## ydeI (Uncharacterized protein YdeI) in Bacillus subtilis

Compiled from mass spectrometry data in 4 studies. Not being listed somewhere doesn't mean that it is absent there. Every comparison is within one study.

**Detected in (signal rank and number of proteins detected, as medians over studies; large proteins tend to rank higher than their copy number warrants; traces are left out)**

  cultured cells | no. 1100 of 2200 (1 study)
  spores | no. 830 of 1300 (1 study)
  spores and germinating cells | no. 1000 of 1500 (1 study)
  pellicle biofilm | no. 1400 of 2500 (1 study)